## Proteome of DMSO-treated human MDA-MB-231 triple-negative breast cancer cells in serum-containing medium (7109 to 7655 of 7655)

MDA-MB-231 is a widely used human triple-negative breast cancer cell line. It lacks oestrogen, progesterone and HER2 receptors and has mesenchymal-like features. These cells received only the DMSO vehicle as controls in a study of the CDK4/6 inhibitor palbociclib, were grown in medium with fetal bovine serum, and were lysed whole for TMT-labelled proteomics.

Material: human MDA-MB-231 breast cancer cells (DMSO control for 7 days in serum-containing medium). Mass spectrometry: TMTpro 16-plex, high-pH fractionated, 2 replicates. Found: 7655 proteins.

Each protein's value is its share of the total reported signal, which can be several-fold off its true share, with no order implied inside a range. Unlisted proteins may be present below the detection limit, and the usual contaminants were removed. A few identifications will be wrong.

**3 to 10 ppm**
Gene	Protein
ABCB8	Mitochondrial potassium channel ATP-binding subunit
ACOT4	Peroxisomal succinyl-coenzyme A thioesterase
ADGRL3	Adhesion G protein-coupled receptor L3
ADIPOR2	Adiponectin receptor protein 2
AFMID	Kynurenine formamidase
AGMAT	Guanidino acid hydrolase, mitochondrial
AGPAT4	1-acyl-sn-glycerol-3-phosphate acyltransferase delta
AKIRIN2	Akirin-2
AKR1C1	Aldo-keto reductase family 1 member C1
AMACR	Alpha-methylacyl-CoA racemase
AMIGO2	Amphoterin-induced protein 2
AMPD3	AMP deaminase 3
ANXA13	Annexin A13
AP5S1	AP-5 complex subunit sigma-1
APOBEC3F	DNA dC->dU-editing enzyme APOBEC-3F
AREL1	Apoptosis-resistant E3 ubiquitin protein ligase 1
ARL4C	ADP-ribosylation factor-like protein 4C
ARMC5	Armadillo repeat-containing protein 5
ARSK	Arylsulfatase K
ASB9	Ankyrin repeat and SOCS box protein 9
ASH1L	Histone-lysine N-methyltransferase ASH1L
AZI2	5-azacytidine-induced protein 2
BBS1	BBSome complex member BBS1
BCL7B	B-cell CLL/lymphoma 7 protein family member B
BLTP1	Bridge-like lipid transfer protein family member 1
BOK	Bcl-2-related ovarian killer protein
BORCS8	BLOC-1-related complex subunit 8
BRD1	Bromodomain-containing protein 1
BTBD9	BTB/POZ domain-containing protein 9
C2CD2	C2 domain-containing protein 2
C6orf132	Uncharacterized protein C6orf132
CACNA2D1	Voltage-dependent calcium channel subunit alpha-2/delta-1
CAMKMT	Calmodulin-lysine N-methyltransferase
CAPN15	Calpain-15
CARD10	Caspase recruitment domain-containing protein 10
CARD11	Caspase recruitment domain-containing protein 11
CBLB	E3 ubiquitin-protein ligase CBL-B
CCDC106	Coiled-coil domain-containing protein 106
CCDC71	Coiled-coil domain-containing protein 71
CCDC77	Coiled-coil domain-containing protein 77
CCN3	CCN family member 3
CDAN1	Codanin-1
CDC7	Cell division cycle 7-related protein kinase
CDKN1A	Cyclin-dependent kinase inhibitor 1
CDYL2	Chromodomain Y-like protein 2
CENPK	Centromere protein K
CEP78	Centrosomal protein of 78 kDa
CFH	Complement factor H
CHN1	N-chimaerin
CHPF	Chondroitin sulfate synthase 2
CHSY1	Chondroitin sulfate synthase 1
CLMN	Calmin
COQ8B	Atypical kinase COQ8B, mitochondrial
CRPPA	D-ribitol-5-phosphate cytidylyltransferase
CRTC3	CREB-regulated transcription coactivator 3
CRYL1	Lambda-crystallin homolog
CSNK1G1	Casein kinase I isoform gamma-1
CST1	Cystatin-SN
CTC1	CST complex subunit CTC1
CXCL1	Growth-regulated alpha protein
CYP1A1	Cytochrome P450 1A1
CYP4V2	Cytochrome P450 4V2
DAZAP2	DAZ-associated protein 2
DENND5A	DENN domain-containing protein 5A
DEPDC5	GATOR1 complex protein DEPDC5
DGKQ	Diacylglycerol kinase theta
DNA2	DNA replication ATP-dependent helicase/nuclease DNA2
DNAJC25	DnaJ homolog subfamily C member 25
DPH6	Diphthine--ammonia ligase
DTNB	Dystrobrevin beta
DTWD2	tRNA-uridine aminocarboxypropyltransferase 2
DUSP11	RNA/RNP complex-1-interacting phosphatase
DUSP7	Dual specificity protein phosphatase 7
EFCAB7	EF-hand calcium-binding domain-containing protein 7
EMB	Embigin
ENG	Endoglin
EPN3	Epsin-3
ERN1	Serine/threonine-protein kinase/endoribonuclease IRE1
EXOG	Nuclease EXOG, mitochondrial
EZH1	Histone-lysine N-methyltransferase EZH1
FAM219A	Protein FAM219A
FAM222B	Protein FAM222B
FAM89B	Leucine repeat adapter protein 25
FANCA	Fanconi anemia group A protein
FBH1	F-box DNA helicase 1
FBXL2	F-box/LRR-repeat protein 2
FBXL3	F-box/LRR-repeat protein 3
FKTN	Ribitol-5-phosphate transferase FKTN
FOXO3	Forkhead box protein O3
FST	Follistatin
GANC	Neutral alpha-glucosidase C
GCAT	2-amino-3-ketobutyrate coenzyme A ligase, mitochondrial
GEMIN7	Gem-associated protein 7
GINM1	Glycoprotein integral membrane protein 1
GLMP	Glycosylated lysosomal membrane protein
GPATCH2	G patch domain-containing protein 2
GPSM2	G-protein-signaling modulator 2
GRPEL2	GrpE protein homolog 2, mitochondrial
HASPIN	Serine/threonine-protein kinase haspin
HDAC10	Polyamine deacetylase HDAC10
HMOX1	Heme oxygenase 1
HSCB	Iron-sulfur cluster co-chaperone protein HscB
HSP90AB4P	Putative heat shock protein HSP 90-beta 4
HSPB8	Heat shock protein beta-8
IFI44	Interferon-induced protein 44
IFT80	Intraflagellar transport protein 80 homolog
IFT88	Intraflagellar transport protein 88 homolog
IGSF8	Immunoglobulin superfamily member 8
IL17RA	Interleukin-17 receptor A
ILRUN	Protein ILRUN
ING4	Inhibitor of growth protein 4
INTS15	Integrator complex subunit 15
IQGAP2	Ras GTPase-activating-like protein IQGAP2
IRAK2	Interleukin-1 receptor-associated kinase-like 2
ITPRIPL2	Inositol 1,4,5-trisphosphate receptor-interacting protein-like 2
KAT5	Histone acetyltransferase KAT5
KCTD18	BTB/POZ domain-containing protein KCTD18
KDELR3	ER lumen protein-retaining receptor 3
KDM1B	Lysine-specific histone demethylase 2
KLHDC2	Kelch domain-containing protein 2
KLHL12	Kelch-like protein 12
KYNU	Kynureninase
LAPTM4A	Lysosomal-associated transmembrane protein 4A
LAPTM5	Lysosomal-associated transmembrane protein 5
LBH	Protein LBH
LDOC1	Protein LDOC1
LENG9	Leukocyte receptor cluster member 9
LGALS9	Galectin-9
LGR4	Leucine-rich repeat-containing G-protein coupled receptor 4
LIPE	Hormone-sensitive lipase
LZTR1	Leucine-zipper-like transcriptional regulator 1
MAD2L1BP	MAD2L1-binding protein
MAP4K2	Mitogen-activated protein kinase kinase kinase kinase 2
MARCHF6	E3 ubiquitin-protein ligase MARCHF6
MEX3D	RNA-binding protein MEX3D
MFAP3	Microfibril-associated glycoprotein 3
MFSD5	Molybdate-anion transporter
MGRN1	E3 ubiquitin-protein ligase MGRN1
MICA	MHC class I polypeptide-related sequence A
MLLT11	Protein AF1q
MLLT6	Protein AF-17
MOSPD1	Motile sperm domain-containing protein 1
MTFR2	Mitochondrial fission regulator 2
MTMR10	Myotubularin-related protein 10
MYO5B	Unconventional myosin-Vb
NAGS	N-acetylglutamate synthase, mitochondrial
NBEA	Neurobeachin
NEFM	Neurofilament medium polypeptide
NOG	Noggin
NPRL2	GATOR1 complex protein NPRL2
OSBP2	Oxysterol-binding protein 2
OTUD5	OTU domain-containing protein 5
PACS2	Phosphofurin acidic cluster sorting protein 2
PCGF6	Polycomb group RING finger protein 6
PCMTD2	Protein-L-isoaspartate O-methyltransferase domain-containing protein 2
PDE2A	cGMP-dependent 3',5'-cyclic phosphodiesterase
PDK2	[Pyruvate dehydrogenase (acetyl-transferring)] kinase isozyme 2, mitochondrial
PHAF1	Phagosome assembly factor 1
PHF11	PHD finger protein 11
PHKA2	Phosphorylase b kinase regulatory subunit alpha, liver isoform
PIGN	GPI ethanolamine phosphate transferase 1
PITPNC1	Cytoplasmic phosphatidylinositol transfer protein 1
PLEKHG3	Pleckstrin homology domain-containing family G member 3
PLEKHJ1	Pleckstrin homology domain-containing family J member 1
PLSCR4	Phospholipid scramblase 4
PLXNA3	Plexin-A3
PMEPA1	Protein TMEPAI
PNPLA4	Patatin-like phospholipase domain-containing protein 4
POMGNT2	Protein O-linked-mannose beta-1,4-N-acetylglucosaminyltransferase 2
PPCDC	Phosphopantothenoylcysteine decarboxylase
PPFIBP2	Liprin-beta-2
PRDM15	PR domain zinc finger protein 15
PRICKLE1	Prickle-like protein 1
PRKD1	Serine/threonine-protein kinase D1
PRR14L	Protein PRR14L
PTRH1	Peptidyl-tRNA hydrolase
PXDC1	PX domain-containing protein 1
RAB33B	Ras-related protein Rab-33B
RAB3B	Ras-related protein Rab-3B
RARA	Retinoic acid receptor alpha
RASSF1	Ras association domain-containing protein 1
RBM4B	RNA-binding protein 4B
RBMS3	RNA-binding motif, single-stranded-interacting protein 3
RCBTB2	RCC1 and BTB domain-containing protein 2
RECK	Reversion-inducing cysteine-rich protein with Kazal motifs
RNF166	E3 ubiquitin-protein ligase RNF166
RNF41	E3 ubiquitin-protein ligase NRDP1
RNLS	Renalase
RPS6KB2	Ribosomal protein S6 kinase beta-2
RUNDC1	RUN domain-containing protein 1
SAC3D1	SAC3 domain-containing protein 1
SASS6	Spindle assembly abnormal protein 6 homolog
SCEL	Sciellin
SCN5A	Sodium channel protein type 5 subunit alpha
SENP2	Sentrin-specific protease 2
SETD1B	Histone-lysine N-methyltransferase SETD1B
SH2D3A	SH2 domain-containing protein 3A
SIAH1	E3 ubiquitin-protein ligase SIAH1
SLC25A36	Solute carrier family 25 member 36
SLC39A13	Zinc transporter ZIP13
SLC67A1	Solute carrier family 67 member A1
SNRNP48	U11/U12 small nuclear ribonucleoprotein 48 kDa protein
SNX13	Sorting nexin-13
SPRYD3	SPRY domain-containing protein 3
SRSF8	Serine/arginine-rich splicing factor 8
STK17B	Serine/threonine-protein kinase 17B
STRIP2	Striatin-interacting protein 2
SUPT20H	Transcription factor SPT20 homolog
TAB3	TGF-beta-activated kinase 1 and MAP3K7-binding protein 3
TAF1B	TATA box-binding protein-associated factor RNA polymerase I subunit B
TANGO2	Transport and Golgi organization protein 2 homolog
TASP1	Threonine aspartase 1
TBC1D25	TBC1 domain family member 25
TCEAL9	Transcription elongation factor A protein-like 9
TEDC1	Tubulin epsilon and delta complex protein 1
TINF2	TERF1-interacting nuclear factor 2
TLCD1	TLC domain-containing protein 1
TLCD3A	TLC domain-containing protein 3A
TLR3	Toll-like receptor 3
TM7SF3	Transmembrane 7 superfamily member 3
TMEM126B	Complex I assembly factor TMEM126B, mitochondrial
TMEM132A	Transmembrane protein 132A
TMEM161B	Transmembrane protein 161B
TMEM53	Transmembrane protein 53
TMPPE	Transmembrane protein with metallophosphoesterase domain
TNFRSF1A	Tumor necrosis factor receptor superfamily member 1A
TRAPPC2B	Trafficking protein particle complex subunit 2B
TRIM2	Tripartite motif-containing protein 2
TRIM6	Tripartite motif-containing protein 6
TTC7B	Tetratricopeptide repeat protein 7B
TTC8	Tetratricopeptide repeat protein 8
TUBB8	Tubulin beta-8 chain
TUSC1	Tumor suppressor candidate gene 1 protein
TYRO3	Tyrosine-protein kinase receptor TYRO3
UBE2F	NEDD8-conjugating enzyme UBE2F
UBN2	Ubinuclein-2
USP54	Ubiquitin carboxyl-terminal hydrolase 54
WDFY2	WD repeat and FYVE domain-containing protein 2
WDR19	WD repeat-containing protein 19
WDR54	WD repeat-containing protein 54
YBEY	Endoribonuclease YbeY
YDJC	Carbohydrate deacetylase
ZBTB4	Zinc finger and BTB domain-containing protein 4
ZC3H12C	Probable ribonuclease ZC3H12C
ZKSCAN8	Zinc finger protein with KRAB and SCAN domains 8
ZNF316	Zinc finger protein 316
ZNF532	Zinc finger protein 532
ZNF740	Zinc finger protein 740
ZNF827	Zinc finger protein 827
ZNF845	Zinc finger protein 845

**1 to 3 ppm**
Gene	Name
ABCA1	Phospholipid-transporting ATPase ABCA1
ABHD17A	Alpha/beta hydrolase domain-containing protein 17A
ABHD17C	Alpha/beta hydrolase domain-containing protein 17C
ACTR3B	Actin-related protein 3B
AMDHD1	Probable imidazolonepropionase
APBA2	Amyloid-beta A4 precursor protein-binding family A member 2
APBA3	Amyloid-beta A4 precursor protein-binding family A member 3
APCDD1L	Protein APCDD1-like
APOBEC3D	DNA dC->dU-editing enzyme APOBEC-3D
ARHGAP26	Rho GTPase-activating protein 26
ARHGEF6	Rho guanine nucleotide exchange factor 6
ATAD2B	ATPase family AAA domain-containing protein 2B
ATP1A3	Sodium/potassium-transporting ATPase subunit alpha-3
ATP1A4	Sodium/potassium-transporting ATPase subunit alpha-4
ATP8A1	Phospholipid-transporting ATPase IA
B3GLCT	Beta-1,3-glucosyltransferase
B3GNTL1	Queuosine-tRNA galactosyltransferase
BCL9	B-cell CLL/lymphoma 9 protein
BICC1	Protein bicaudal C homolog 1
BLZF1	Golgin-45
BMP1	Bone morphogenetic protein 1
BMP4	Bone morphogenetic protein 4
CCDC18	Coiled-coil domain-containing protein 18
CCDC28A	Coiled-coil domain-containing protein 28A
CCSER2	Serine-rich coiled-coil domain-containing protein 2
CDK16	Cyclin-dependent kinase 16
CDR2	Cerebellar degeneration-related protein 2
CENPN	Centromere protein N
CEP128	Centrosomal protein of 128 kDa
CEP170P1	Cep170-like protein
CHD7	Chromodomain-helicase-DNA-binding protein 7
CHST12	Carbohydrate sulfotransferase 12
CHST15	Carbohydrate sulfotransferase 15
CKS2	Cyclin-dependent kinases regulatory subunit 2
CLIC2	Chloride intracellular channel protein 2
CLK4	Dual specificity protein kinase CLK4
CLU	Clusterin
CNOT6	CCR4-NOT transcription complex subunit 6
COLGALT2	Procollagen galactosyltransferase 2
CRY1	Cryptochrome-1
CSNK1G2	Casein kinase I isoform gamma-2
CST2	Cystatin-SA
CTAGE1	cTAGE family member 2
CTNND2	Catenin delta-2
CYP27A1	Sterol 26-hydroxylase, mitochondrial
D2HGDH	D-2-hydroxyglutarate dehydrogenase, mitochondrial
DCBLD1	Discoidin, CUB and LCCL domain-containing protein 1
DDR1	Epithelial discoidin domain-containing receptor 1
DEGS1	Sphingolipid delta(4)-desaturase DES1
DENND5B	DENN domain-containing protein 5B
DESI1	Desumoylating isopeptidase 1
DGKD	Diacylglycerol kinase delta
DIPK2A	Divergent protein kinase domain 2A
DNMT3A	DNA (cytosine-5)-methyltransferase 3A
DOCK3	Dedicator of cytokinesis protein 3
DPF1	Zinc finger protein neuro-d4
DYRK1B	Dual specificity tyrosine-phosphorylation-regulated kinase 1B
E2F6	Transcription factor E2F6
EDEM1	ER degradation-enhancing alpha-mannosidase-like protein 1
EHD3	EH domain-containing protein 3
ENGASE	Cytosolic endo-beta-N-acetylglucosaminidase
ENTPD3	Ectonucleoside triphosphate diphosphohydrolase 3
EPB41L1	Band 4.1-like protein 1
EPHA5	Ephrin type-A receptor 5
ESRRA	Steroid hormone receptor ERR1
FAM174A	Membrane protein FAM174A
FASTKD1	FAST kinase domain-containing protein 1, mitochondrial
FBXL15	F-box/LRR-repeat protein 15
FCSK	L-fucose kinase
FGFR3	Fibroblast growth factor receptor 3
FOXN3	Forkhead box protein N3
FOXO1	Forkhead box protein O1
FRAS1	Extracellular matrix organizing protein FRAS1
GET1	Guided entry of tail-anchored proteins factor 1
GFOD2	Glucose-fructose oxidoreductase domain-containing protein 2
GGT1	Glutathione hydrolase 1 proenzyme
GLCCI1	Glucocorticoid-induced transcript 1 protein
GLI2	Zinc finger protein GLI2
GLI3	Transcriptional activator GLI3
H2BC1	Histone H2B type 1-A
HLA-DMB	HLA class II histocompatibility antigen, DM beta chain
HOOK1	Protein Hook homolog 1
HVCN1	Voltage-gated hydrogen channel 1
HYCC1	Hyccin
IFFO2	Intermediate filament family orphan 2
IFNAR2	Interferon alpha/beta receptor 2
IL1B	Interleukin-1 beta
IQCB1	IQ calmodulin-binding motif-containing protein 1
IQCJ-SCHIP1	IQCJ-SCHIP1 readthrough transcript protein
IRF1	Interferon regulatory factor 1
IRF7	Interferon regulatory factor 7
ITGB1BP1	Integrin beta-1-binding protein 1
JAG2	Protein jagged-2
KBTBD7	Kelch repeat and BTB domain-containing protein 7
KCTD14	BTB/POZ domain-containing protein KCTD14
KLHL22	Kelch-like protein 22
LATS2	Serine/threonine-protein kinase LATS2
LDAH	Lipid droplet-associated hydrolase
LDHD	Probable D-lactate dehydrogenase, mitochondrial
LIMK1	LIM domain kinase 1
LIMK2	LIM domain kinase 2
LRIG2	Leucine-rich repeats and immunoglobulin-like domains protein 2
LTO1	Protein LTO1 homolog
LYSMD3	LysM and putative peptidoglycan-binding domain-containing protein 3
MAN2A2	Alpha-mannosidase 2x
MAP2K6	Dual specificity mitogen-activated protein kinase kinase 6
MAP3K3	Mitogen-activated protein kinase kinase kinase 3
MAPDA	N6-Methyl-AMP deaminase
MAPKBP1	Mitogen-activated protein kinase-binding protein 1
MARK1	Serine/threonine-protein kinase MARK1
MARK4	MAP/microtubule affinity-regulating kinase 4
MAST2	Microtubule-associated serine/threonine-protein kinase 2
MAT1A	S-adenosylmethionine synthase isoform type-1
MBTD1	MBT domain-containing protein 1
MCL1	Induced myeloid leukemia cell differentiation protein Mcl-1
MFSD6	Major facilitator superfamily domain-containing protein 6
MIER3	Mesoderm induction early response protein 3
MIGA2	Mitoguardin 2
MINDY1	Ubiquitin carboxyl-terminal hydrolase MINDY-1
MSL1	Male-specific lethal 1 homolog
MT1M	Metallothionein-1M
MT1X	Metallothionein-1X
MTARC1	Mitochondrial amidoxime-reducing component 1
MTRF1	Peptide chain release factor 1, mitochondrial
MX1	Interferon-induced GTP-binding protein Mx1
MZT2A	Mitotic-spindle organizing protein 2A
NACC2	Nucleus accumbens-associated protein 2
NAPB	Beta-soluble NSF attachment protein
NAT9	Alpha/beta-tubulin-N-acetyltransferase 9
NCOA1	Nuclear receptor coactivator 1
NEK8	Serine/threonine-protein kinase Nek8
NFIB	Nuclear factor 1 B-type
NLRX1	NLR family member X1
NR1H2	Oxysterols receptor LXR-beta
NR2F6	Nuclear receptor subfamily 2 group F member 6
NUDT22	Uridine diphosphate glucose pyrophosphatase NUDT22
NUDT4B	Diphosphoinositol polyphosphate phosphohydrolase NUDT4B
NXT1	NTF2-related export protein 1
NXT2	NTF2-related export protein 2
OAF	Out at first protein homolog
OAS1	2'-5'-oligoadenylate synthase 1
OTUD3	OTU domain-containing protein 3
P2RX4	P2X purinoceptor 4
PAK3	Serine/threonine-protein kinase PAK 3
PALM	Paralemmin-1
PAN2	PAN2-PAN3 deadenylation complex catalytic subunit PAN2
PASK	PAS domain-containing serine/threonine-protein kinase
PFKFB4	6-phosphofructo-2-kinase/fructose-2,6-bisphosphatase 4
PHTF1	Protein PHTF1
PIGG	GPI ethanolamine phosphate transferase 2, catalytic subunit
PIGQ	Phosphatidylinositol N-acetylglucosaminyltransferase subunit Q
PIK3R3	Phosphatidylinositol 3-kinase regulatory subunit gamma
PITPNM3	Membrane-associated phosphatidylinositol transfer protein 3
PKIG	cAMP-dependent protein kinase inhibitor gamma
PKLR	Pyruvate kinase PKLR
PLCE1	1-phosphatidylinositol 4,5-bisphosphate phosphodiesterase epsilon-1
PLEKHA8	Pleckstrin homology domain-containing family A member 8
PLEKHN1	Pleckstrin homology domain-containing family N member 1
PLXNB3	Plexin-B3
POLI	DNA polymerase iota
POP5	Ribonuclease P/MRP protein subunit POP5
POTEI	POTE ankyrin domain family member I
PPFIA3	Liprin-alpha-3
PPIAL4H	Peptidyl-prolyl cis-trans isomerase A-like 4H
PPIP5K1	Inositol hexakisphosphate and diphosphoinositol-pentakisphosphate kinase 1
PPP2R3C	Serine/threonine-protein phosphatase 2A regulatory subunit B'' subunit gamma
PPRC1	Peroxisome proliferator-activated receptor gamma coactivator-related protein 1
PRKAB2	5'-AMP-activated protein kinase subunit beta-2
PRKAR2B	cAMP-dependent protein kinase type II-beta regulatory subunit
PRKCZ	Protein kinase C zeta type
PTK6	Protein-tyrosine kinase 6
PTPDC1	Protein tyrosine phosphatase domain-containing protein 1
PTPN13	Tyrosine-protein phosphatase non-receptor type 13
PUS10	tRNA pseudouridine synthase Pus10
RAB3D	Ras-related protein Rab-3D
RAB6B	Ras-related protein Rab-6B
RAB9B	Ras-related protein Rab-9B
RBM47	RNA-binding protein 47
RCAN3	Calcipressin-3
RECQL4	ATP-dependent DNA helicase Q4
RELB	Transcription factor RelB
REPS2	RalBP1-associated Eps domain-containing protein 2
RFXAP	Regulatory factor X-associated protein
RGPD2	RANBP2-like and GRIP domain-containing protein 2
RGPD8	RANBP2-like and GRIP domain-containing protein 8
RILP	Rab-interacting lysosomal protein
RNF168	E3 ubiquitin-protein ligase RNF168
RPL26L1	Ribosomal protein uL24-like
RRN3	RNA polymerase I-specific transcription initiation factor RRN3
SCAI	Protein SCAI
SCAND1	SCAN domain-containing protein 1
SERGEF	Secretion-regulating guanine nucleotide exchange factor
SFR1	Swi5-dependent recombination DNA repair protein 1 homolog
SHPRH	E3 ubiquitin-protein ligase SHPRH
SIAE	Sialate O-acetylesterase
SIRT7	NAD-dependent protein deacetylase sirtuin-7
SLC12A7	Solute carrier family 12 member 7
SLC25A17	Peroxisomal membrane protein PMP34
SLC25A23	Mitochondrial adenyl nucleotide antiporter SLC25A23
SLC25A35	Solute carrier family 25 member 35
SLC38A7	Sodium-coupled neutral amino acid transporter 7
SLC4A11	Solute carrier family 4 member 11
SLC6A9	Sodium- and chloride-dependent glycine transporter 1
SMURF1	E3 ubiquitin-protein ligase SMURF1
SOD3	Extracellular superoxide dismutase [Cu-Zn]
SPANXA1	Sperm protein associated with the nucleus on the X chromosome A
SPNS1	Protein spinster homolog 1
SPTBN4	Spectrin beta chain, non-erythrocytic 4
SSX2IP	Afadin- and alpha-actinin-binding protein
STARD4	StAR-related lipid transfer protein 4
STK16	Serine/threonine-protein kinase 16
SULT1A4	Sulfotransferase 1A4
TAGLN3	Transgelin-3
TBL1X	F-box-like/WD repeat-containing protein TBL1X
TCTN2	Tectonic-2
TGIF1	Homeobox protein TGIF1
TMEM120B	Transmembrane protein 120B
TMEM129	E3 ubiquitin-protein ligase TM129
TMEM156	Transmembrane protein 156
TMT1A	Thiol S-methyltransferase TMT1A
TOX2	TOX high mobility group box family member 2
TRPM7	Transient receptor potential cation channel subfamily M member 7
TUBA8	Tubulin alpha-8 chain
TUBGCP4	Gamma-tubulin complex component 4
TUBGCP5	Gamma-tubulin complex component 5
UBE2L5	Ubiquitin-conjugating enzyme E2 L5
UBL3	Ubiquitin-like protein 3
UBXN2B	UBX domain-containing protein 2B
WASF3	Actin-binding protein WASF3
WDR24	GATOR2 complex protein WDR24
WDR35	WD repeat-containing protein 35
WHAMM	WASP homolog-associated protein with actin, membranes and microtubules
ZBED6	Zinc finger BED domain-containing protein 6
ZCCHC24	Zinc finger CCHC domain-containing protein 24
ZMYM6	Zinc finger MYM-type protein 6
ZNF382	Zinc finger protein 382
ZNF629	Zinc finger protein 629
ZNF703	Zinc finger protein 703

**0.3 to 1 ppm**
Gene	Protein name
ACAP3	Arf-GAP with coiled-coil, ANK repeat and PH domain-containing protein 3
AGO1	Protein argonaute-1
ANP32D	Acidic leucine-rich nuclear phosphoprotein 32 family member D
ATF2	Cyclic AMP-dependent transcription factor ATF-2
ATP6V0A4	V-type proton ATPase 116 kDa subunit a 4
CAB39L	Calcium-binding protein 39-like
CARD16	Caspase recruitment domain-containing protein 16
CCDC92	Coiled-coil domain-containing protein 92
CDK18	Cyclin-dependent kinase 18
CEP170B	Centrosomal protein of 170 kDa protein B
CNTRL	Centriolin
CNTROB	Centrobin
CST4	Cystatin-S
CT47A1	Cancer/testis antigen 47A
DMWD	Dystrophia myotonica WD repeat-containing protein
DYNC1I1	Cytoplasmic dynein 1 intermediate chain 1
ELK1	ETS domain-containing protein Elk-1
ENO3	Beta-enolase
FRK	Tyrosine-protein kinase FRK
GEM	GTP-binding protein GEM
GFOD1	Glucose-fructose oxidoreductase domain-containing protein 1
HDAC5	Histone deacetylase 5
HERPUD2	Homocysteine-responsive endoplasmic reticulum-resident ubiquitin-like domain member 2 protein
ITPKC	Inositol-trisphosphate 3-kinase C
KANK1	KN motif and ankyrin repeat domain-containing protein 1
KAT2B	Histone acetyltransferase KAT2B
MAP1A	Microtubule-associated protein 1A
MRTFA	Myocardin-related transcription factor A
NOTCH1	Neurogenic locus notch homolog protein 1
OSBPL5	Oxysterol-binding protein-related protein 5
PIGB	GPI alpha-1,2-mannosyltransferase 3
PIGO	GPI ethanolamine phosphate transferase 3, catalytic subunit
PKIB	cAMP-dependent protein kinase inhibitor beta
PRKX	cAMP-dependent protein kinase catalytic subunit PRKX
PRPH	Peripherin
PRR14	Proline-rich protein 14
RALGAPA2	Ral GTPase-activating protein subunit alpha-2
SELENOM	Selenoprotein M
SHROOM2	Protein Shroom2
SLC20A2	Sodium-dependent phosphate transporter 2
SLC7A2	Cationic amino acid transporter 2
SLFN12	Ribonuclease SLFN12
SMAD1	Mothers against decapentaplegic homolog 1
STX11	Syntaxin-11
TAF9B	Transcription initiation factor TFIID subunit 9B
TBC1D22B	TBC1 domain family member 22B
TECPR1	Tectonin beta-propeller repeat-containing protein 1
TENT4A	Terminal nucleotidyltransferase 4A
TLL2	Tolloid-like protein 2
TMEM9B	Transmembrane protein 9B
TRMU	Mitochondrial tRNA-specific 2-thiouridylase 1
YY2	Transcription factor YY2
ZMIZ2	Zinc finger MIZ domain-containing protein 2
ZNF362	Zinc finger protein 362

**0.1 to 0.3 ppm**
Symbol	Description
ERC2	ERC protein 2
GNB3	Guanine nucleotide-binding protein G(I)/G(S)/G(T) subunit beta-3
KLC3	Kinesin light chain 3
RAP2A	Ras-related protein Rap-2a
RXRA	Retinoic acid receptor RXR-alpha